# OAT (Ornithine aminotransferase) in Macaca mulatta

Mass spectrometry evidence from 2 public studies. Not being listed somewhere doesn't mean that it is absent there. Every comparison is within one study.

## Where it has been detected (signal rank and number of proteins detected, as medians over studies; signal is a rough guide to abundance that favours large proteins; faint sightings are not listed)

- duodenum — no. 120 of 5900 (1 study)
- liver — no. 290 of 4900 (1 study)
- kidney — no. 360 of 5900 (1 study)
- adrenal gland — no. 450 of 7100 (1 study)
- stomach — no. 600 of 6600 (1 study)
- pituitary gland — no. 660 of 7200 (1 study)
- supramarginal gyrus — no. 630 of 6200 (1 study)
- ileocecum — no. 580 of 5300 (1 study)
- superior temporal gyrus — no. 620 of 6000 (1 study)
- hypothalamus — no. 640 of 6100 (1 study)
- fallopian tube — no. 720 of 6400 (1 study)
- cecum — no. 750 of 6500 (1 study)
- frontal pole — no. 750 of 6000 (1 study)
- primary visual cortex — no. 350 of 1200 (1 study)
- hippocampus — no. 850 of 5800 (1 study)
- dorsolateral prefrontal cortex — no. 380 of 1100 (1 study)
- skin of back — no. 880 of 5300 (1 study)
- femoral artery — no. 720 of 3500 (1 study)
- femoral vein — no. 780 of 3300 (1 study)
- facial skin — no. 800 of 3400 (1 study)
- ovary — no. 920 of 4400 (1 study)
- aortic arch — no. 1000 of 4800 (1 study)
- lung — no. 1300 of 6200 (1 study)
- thyroid gland — no. 1200 of 5000 (1 study)
- uterus — no. 1200 of 4800 (1 study)
- pancreas — no. 1300 of 5300 (1 study)
- entorhinal cortex — no. 650 of 1300 (1 study)
- carotid artery — no. 1600 of 4500 (1 study)
- spleen — no. 2000 of 6400 (1 study)
- thymus — no. 2700 of 6800 (1 study)